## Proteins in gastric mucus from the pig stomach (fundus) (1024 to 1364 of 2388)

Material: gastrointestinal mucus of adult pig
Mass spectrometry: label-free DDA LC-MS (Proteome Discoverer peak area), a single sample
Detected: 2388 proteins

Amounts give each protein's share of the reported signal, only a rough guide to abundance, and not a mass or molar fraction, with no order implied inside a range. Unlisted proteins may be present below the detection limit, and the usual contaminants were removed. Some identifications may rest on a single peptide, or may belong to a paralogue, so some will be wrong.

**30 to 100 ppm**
symbol	protein
A0A287A2E2	Methyltransf_11 domain-containing protein
ABCB7	ATP binding cassette subfamily B member 7
ABHD6	Abhydrolase domain containing 6
ABRAXAS2	Abraxas 2, BRISC complex subunit
ACAD9	Acyl-CoA dehydrogenase family member 9
ACADS	Short-chain-specific acyl-CoA dehydrogenase, mitochondrial
ACADVL	Acyl-CoA dehydrogenase very long chain
ACOT4	Acyl-CoA thioesterase 4
ACOX1	Acyl-coenzyme A oxidase
ACP1	Low molecular weight phosphotyrosine protein phosphatase
ACP2	Uncharacterized protein
AFDN	Afadin, adherens junction formation factor
AGK	Acylglycerol kinase
AGPAT1	1-acyl-sn-glycerol-3-phosphate acyltransferase
AHSA1	Activator of HSP90 ATPase activity 1
AKR1B1	Aldo-keto reductase family 1 member B1
ALDH7A1	Aldehyde dehydrogenase 7 family member A1
ANKMY2	Ankyrin repeat and MYND domain containing 2
ANO10	Anoctamin
AOC1	Diamine oxidase [copper-containing]
AP1G1	AP-1 complex subunit gamma-1
AP1M1	AP-1 complex subunit mu-1
AP2A1	AP-2 complex subunit alpha
ARFGAP3	ADP ribosylation factor GTPase activating protein 3
ARFGEF1	ADP ribosylation factor guanine nucleotide exchange factor 1
ARL6IP5	PRA1 family protein 3
ARPC5L	Uncharacterized protein
ASL	Uncharacterized protein
ASNS	Asparagine synthetase [glutamine-hydrolyzing]
ASPH	Aspartate beta-hydroxylase
ATG3	Autophagy-related protein 3
ATL3	Atlastin GTPase 3
ATP2B4	Calcium-transporting ATPase
ATP5F1D	ATP synthase subunit delta, mitochondrial
ATP5MD	ATP synthase membrane subunit DAPIT
ATP6V1A	V-type proton ATPase catalytic subunit A
ATP6V1B2	Vacuolar proton pump subunit B
ATP8B1	ATPase phospholipid transporting 8B1
BAX	Uncharacterized protein
BCAS1	Breast carcinoma amplified sequence 1
BUD31	BUD31 homolog
BZW2	Basic leucine zipper and W2 domains 2
C11orf54	Chromosome 11 open reading frame 54
C4A	Uncharacterized protein
CALU	Calumenin
CAPN5	Calpain 5
CAPN9	Calpain 9
CARS	Cysteinyl-tRNA synthetase
CC2D1B	Coiled-coil and C2 domain containing 1B
CCDC22	Coiled-coil domain containing 22
CD151	CD151 molecule (Raph blood group)
CD58	Uncharacterized protein
CD9	Tetraspanin
CDK2	Cyclin dependent kinase 2
CHMP1A	Uncharacterized protein
CHMP4A	Charged multivesicular body protein 4A
CKAP4	Uncharacterized protein
CKMT2	Creatine kinase, mitochondrial 2
CLEC3B	C-type lectin domain family 3 member B
CNIH4	Cornichon family AMPA receptor auxiliary protein 4
CNOT3	CCR4-NOT transcription complex subunit 3
COL6A3	Collagen type VI alpha 3 chain
CPOX	Uncharacterized protein
CPT1A	Uncharacterized protein
CRKL	CRK like proto-oncogene, adaptor protein
CSNK1A1	Casein kinase I isoform alpha
CSNK2A1	Uncharacterized protein
CTSW	Cathepsin W
CYP20A1	Uncharacterized protein
CYP2J34	Cytochrome P450 2J2
CYP2S1	Cytochrome P450 family 2 subfamily S member 1
DCPS	m7GpppX diphosphatase
DCTN2	Dynactin subunit 2
DDRGK1	Uncharacterized protein
DDX1	DEAD-box helicase 1
DDX50	DExD-box helicase 50
DDX58	Probable ATP-dependent RNA helicase DDX58
DEK	DEK proto-oncogene
DHRS7	Uncharacterized protein
DHX58	DExH-box helicase 58
DLST	Dihydrolipoyllysine-residue succinyltransferase component of 2-oxoglutarate dehydrogenase complex, mitochondrial
DMBT1	Scavenger receptor cysteine-rich domain-containing protein DMBT1
DNAJA1	DnaJ homolog subfamily A member 1 isoform 1
DNAJC6	DnaJ heat shock protein family (Hsp40) member C6
DNAJC8	DnaJ heat shock protein family (Hsp40) member C8
DNAJC9	DnaJ heat shock protein family (Hsp40) member C9
DNM3	Dynamin 3
DOCK5	Dedicator of cytokinesis 5
DUSP3	Dual specificity phosphatase 3
DYNC1LI2	Dynein cytoplasmic 1 light intermediate chain 2
ECHDC2	Enoyl-CoA hydratase domain containing 2
EHHADH	Enoyl-CoA hydratase and 3-hydroxyacyl CoA dehydrogenase
EIF2B2	Eukaryotic translation initiation factor 2B subunit beta
EIF2S1	Eukaryotic translation initiation factor 2 subunit 1
EIF3E	Eukaryotic translation initiation factor 3 subunit E
EIF3K	Eukaryotic translation initiation factor 3 subunit K
EIF3M	Eukaryotic translation initiation factor 3 subunit M
EIF4A3	Eukaryotic initiation factor 4A-III
EIF4H	Uncharacterized protein
ELMOD2	ELMO domain containing 2
EML1	EMAP like 1
EML2	EMAP like 2
EML4	EMAP like 4
ENO3	Beta-enolase
ENTPD5	Ectonucleoside triphosphate diphosphohydrolase 5 (inactive)
EPB41L3	Erythrocyte membrane protein band 4.1 like 3
EPS15L1	Epidermal growth factor receptor pathway substrate 15 like 1
ERAP2	Endoplasmic reticulum aminopeptidase 2
ERMP1	Endoplasmic reticulum metallopeptidase 1
ERO1B	Endoplasmic reticulum oxidoreductase 1 beta
ESYT2	Extended synaptotagmin 2
ETFB	Electron transfer flavoprotein subunit beta
ETFDH	Electron transfer flavoprotein-ubiquinone oxidoreductase, mitochondrial
EXOC8	Exocyst complex component 8
FAM114A1	Family with sequence similarity 114 member A1
FAM120A	Family with sequence similarity 120A
FARSB	B5 domain-containing protein
FBXO22	F-box protein 22
FKBP2	Uncharacterized protein
FKBP8	Peptidylprolyl isomerase
FLNA	Filamin A
FMC1-LUC7L2	FMC1-LUC7L2 readthrough
FUCA1	Alpha-L-fucosidase
FYCO1	FYVE and coiled-coil domain containing 1
G3BP1	G3BP stress granule assembly factor 1
GALK2	Galactokinase 2
GFM1	Elongation factor G, mitochondrial
GLIPR2	GLI pathogenesis related 2
GLRX3	Glutaredoxin 3
GMFB	Glia maturation factor
GMPS	Guanine monophosphate synthase
GNA11	Guanine nucleotide-binding protein subunit alpha-11
GNAQ	Guanine nucleotide-binding protein G(q) subunit alpha
GOLGA2	Uncharacterized protein
GOLGA7	Golgin A7
GOLM1	Golgi membrane protein 1
GOLPH3L	Golgi phosphoprotein 3 like
GOT1	Aspartate aminotransferase, cytoplasmic
GSPT1	Eukaryotic peptide chain release factor GTP-binding subunit ERF3A isoform 1
GUSB	Beta-glucuronidase
HARS	Histidyl-tRNA synthetase
HCCS	Cytochrome c heme lyase
HCK	HCK proto-oncogene, Src family tyrosine kinase
HDAC1	Histone deacetylase 1
HDAC2	Histone deacetylase 2
HDGF	Heparin binding growth factor
HGS	Hepatocyte growth factor-regulated tyrosine kinase substrate
HMGB2	High mobility group protein B2
HNRNPC	Heterogeneous nuclear ribonucleoproteins C1/C2 isoform X1
HNRNPDL	Heterogeneous nuclear ribonucleoprotein D like
HRG	Uncharacterized protein
HSPG2	Heparan sulfate proteoglycan 2
HSPH1	Heat shock protein 105 kDa isoform 1
IFI44L	Interferon induced protein 44 like
IFIT1	Uncharacterized protein
IGF2R	Uncharacterized protein
ILF3	Interleukin enhancer binding factor 3
ISOC1	Isochorismatase domain containing 1
ITGAV	Integrin subunit alpha V
IVD	Uncharacterized protein
KIF5B	Kinesin-like protein
KPNA3	Karyopherin subunit alpha 3
LAMTOR3	Late endosomal/lysosomal adaptor, MAPK and MTOR activator 3
LBR	Lamin-B receptor
LCK	Tyrosine-protein kinase
LEMD2	LEM domain containing 2
LGALS1	Galectin
LGALS3BP	Galectin 3 binding protein
LGALS9	Galectin
LNPEP	Uncharacterized protein
LOC100154044	RRM domain-containing protein
LOC100511607	LEG1a
LOC100523213	Ig-like domain-containing protein
LOC100523310	GB1/RHD3-type G domain-containing protein
LOC100626015	Uncharacterized protein
LOC100739561	Glycerophosphodiester phosphodiesterase domain containing 1
LRBA	LPS responsive beige-like anchor protein
LSS	Terpene cyclase/mutase family member
LUC7L3	LUC7 like 3 pre-mRNA splicing factor
MAGT1	Magnesium transporter 1
MGST2	Microsomal glutathione S-transferase 2
MIA3	MIA SH3 domain ER export factor 3
MICU1	Mitochondrial calcium uptake 1
MON2	MON2 homolog, regulator of endosome-to-Golgi trafficking
MT-CO1	Cytochrome c oxidase subunit 1
MT-ND4	NADH-ubiquinone oxidoreductase chain 4
MYLK	Myosin light chain kinase, smooth muscle
MYO1B	Myosin IB
MYO1G	Myosin IG
NAALADL2	Inactive N-acetylated-alpha-linked acidic dipeptidase-like protein 2
NACA	Uncharacterized protein
NADSYN1	Glutamine-dependent NAD(+) synthetase
NAMPT	Nicotinamide phosphoribosyltransferase
NAT10	RNA cytidine acetyltransferase
NDUFV3	Uncharacterized protein
NECAP2	NECAP endocytosis associated 2
NHLRC2	NHL repeat containing 2
NME3	Nucleoside diphosphate kinase
NOSTRIN	Nitric oxide synthase trafficking
NPC1	NPC intracellular cholesterol transporter 1
NT5C	5', 3'-nucleotidase, cytosolic
NT5DC1	5'-nucleotidase domain containing 1
NUCB1	Nucleobindin 1
NUDT21	Cleavage and polyadenylation specificity factor subunit 5
OCLN	Occludin
OPA1	OPA1 mitochondrial dynamin like GTPase
OSBPL3	Oxysterol-binding protein
OXSR1	Serine/threonine-protein kinase OSR1
P2RX4	P2X purinoceptor
PA2G4	Proliferation-associated 2G4
PAK2	Non-specific serine/threonine protein kinase
PARP3	Poly(ADP-ribose) polymerase family member 3
PCYT1A	Phosphate cytidylyltransferase 1, choline, alpha
PDIA2	Protein disulfide isomerase family A member 2
PDP1	Pyruvate dehyrogenase phosphatase catalytic subunit 1
PDXK	Pyridoxal kinase
PGM1	Phosphoglucomutase 1
PIN1	Peptidyl-prolyl cis-trans isomerase
PKP3	Plakophilin 3
PLEKHA6	Pleckstrin homology domain containing A6
PLEKHN1	Pleckstrin homology domain containing N1
PNPO	Pyridoxamine 5'-phosphate oxidase
PPFIA1	PTPRF interacting protein alpha 1
PPFIBP2	PPFIA binding protein 2
PPID	Peptidylprolyl isomerase D
PPP2R2A	Serine/threonine-protein phosphatase 2A 55 kDa regulatory subunit B alpha isoform
PPP2R5A	Serine/threonine-protein phosphatase 2A 56 kDa regulatory subunit
PPP2R5C	Serine/threonine-protein phosphatase 2A 56 kDa regulatory subunit
PPP4C	Serine/threonine-protein phosphatase
PRKAR2A	cAMP-dependent protein kinase type II-alpha regulatory subunit
PSMA1	Proteasome subunit alpha type
PSMA6	Uncharacterized protein
PSMC1	26S protease regulatory subunit 4
PSMC2	AAA domain-containing protein
PSMC3	Proteasome 26S subunit, ATPase 3
PTGR2	Uncharacterized protein
PTPN1	Tyrosine-protein phosphatase non-receptor type
PZP	Uncharacterized protein
QSOX1	Sulfhydryl oxidase
RAB11B	Uncharacterized protein
RAB18	RAB18, member RAS oncogene family
RAB25	RAB25, member RAS oncogene family
RAB2A	RAB2A, member RAS oncogene family
RABAC1	Prenylated Rab acceptor protein 1
RAD21	Double-strand-break repair protein rad21 homolog
RAD23A	RAD23 homolog A, nucleotide excision repair protein
RALA	RAS like proto-oncogene A
RASEF	Uncharacterized protein
RBM39	RNA binding motif protein 39
RCC1	Regulator of chromosome condensation 1
RNASEL	2-5A-dependent ribonuclease
RPA1	Replication protein A1
RPL11	Large ribosomal subunit protein uL5
RPL15	Ribosomal protein L15
RPL22	60S ribosomal protein L22
RPL35	Large ribosomal subunit protein uL29
RPRD1B	Regulation of nuclear pre-mRNA domain containing 1B
RRAS	RAS related
RRAS2	Uncharacterized protein
RSL1D1	Ribosomal L1 domain containing 1
RUVBL2	RuvB like AAA ATPase 2
S100A12	Protein S100-A12
SAP18	Histone deacetylase complex subunit SAP18
SAR1B	Small COPII coat GTPase SAR1B
SART1	Spliceosome associated factor 1, recruiter of U4/U6.U5 tri-snRNP
SCP2	Uncharacterized protein
SEC24D	SEC24 homolog D, COPII coat complex component
SEC31A	SEC31 homolog A, COPII coat complex component
SEC63	SEC63 homolog, protein translocation regulator
SEPTIN11	Septin 11
SERPINB6	Serpin B6
SF3B1	Splicing factor 3b subunit 1
SF3B3	Splicing factor 3B subunit 3
SGTA	Small glutamine rich tetratricopeptide repeat containing alpha
SH3BGRL2	SH3 domain binding glutamate rich protein like 2
SH3GLB1	SH3 domain containing GRB2 like, endophilin B1
SLC25A12	Solute carrier family 25 member 12
SLC25A24	Uncharacterized protein
SLC27A3	Long-chain fatty acid transport protein 3 isoform 1
SLC2A13	Solute carrier family 2 member 13
SLC35B2	Solute carrier family 35 member B2
SLC4A4	Anion exchange protein
SMC1A	Structural maintenance of chromosomes protein
SMC3	Structural maintenance of chromosomes protein
SMPDL3A	Acid sphingomyelinase-like phosphodiesterase
SNRNP200	Small nuclear ribonucleoprotein U5 subunit 200
SNRPD2	Small nuclear ribonucleoprotein Sm D2
SNRPE	Small nuclear ribonucleoprotein E
SNX1	Uncharacterized protein
SNX27	Sorting nexin 27
SNX5	PX domain-containing protein
SNX9	Sorting nexin
SPOUT1	SPOUT domain containing methyltransferase 1
SPTB	Spectrin beta, erythrocytic
SRSF1	Serine/arginine-rich splicing factor 1
SRSF5	Serine and arginine rich splicing factor 5
STAT2	Signal transducer and activator of transcription 2
STUB1	STIP1 homology and U-box containing protein 1
STXBP2	Syntaxin-binding protein 2
STXBP3	Syntaxin binding protein 3
SUCLA2	Succinate--CoA ligase
SUCLG1	Succinate--CoA ligase
SUN2	Sad1 and UNC84 domain containing 2
SUPT16H	FACT complex subunit SPT16
SURF1	SURF1-like protein
SURF4	Surfeit 4
SYNE2	Spectrin repeat containing nuclear envelope protein 2
TARDBP	TAR DNA binding protein
TBCD	TFCD_C domain-containing protein
TCEA1	Transcription elongation factor A1
TCERG1	Transcription elongation regulator 1
TFF1	P-type domain-containing protein
TFG	Trafficking from ER to golgi regulator
THOC2	THO complex 2
TM9SF4	Transmembrane 9 superfamily member
TMEM87A	Transmembrane protein 87A
TMLHE	Trimethyllysine dioxygenase, mitochondrial isoform 1
TMX1	Thioredoxin-related transmembrane protein 1
TMX3	Thioredoxin related transmembrane protein 3
TNPO1	Transportin 1
TOP1	DNA topoisomerase I
TPK1	Thiamin pyrophosphokinase 1
TRANK1	Tetratricopeptide repeat and ankyrin repeat containing 1
TRIM25	Tripartite motif containing 25
TTC37	Tetratricopeptide repeat domain 37
U2AF1	Splicing factor U2AF 35 kDa subunit
UBA2	Uncharacterized protein
UBE2L3	Ubiquitin-conjugating enzyme E2L 3
UBE2L6	Ubiquitin-conjugating enzyme E2L 6
UBQLN2	Ubiquilin 2
UCHL3	Ubiquitin carboxyl-terminal hydrolase
UNC45A	Unc-45 myosin chaperone A
USP10	Ubiquitin specific peptidase 10
UTRN	Utrophin
VARS	GST C-terminal domain-containing protein
VPS25	Vacuolar protein sorting 25 homolog
VTI1B	t-SNARE coiled-coil homology domain-containing protein
WWP2	E3 ubiquitin-protein ligase
XPNPEP1	X-prolyl aminopeptidase (Aminopeptidase P) 1, soluble
XRN2	5'-3' exoribonuclease
YAF2	YY1 associated factor 2